# HSP18.0 (18.0 kDa class II heat shock protein), Oryza sativa

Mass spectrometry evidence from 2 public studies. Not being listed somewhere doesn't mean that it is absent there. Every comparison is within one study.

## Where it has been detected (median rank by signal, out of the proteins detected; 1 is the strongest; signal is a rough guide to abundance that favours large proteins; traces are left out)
* seed [no. 640 of 6000 (1 study)]
* seedling [no. 1400 of 4200 (1 study)]
* leaf [no. 5300 of 7800 (1 study)]

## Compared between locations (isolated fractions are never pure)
* Oryza sativa; seed vs leaf: 19x higher (n=3)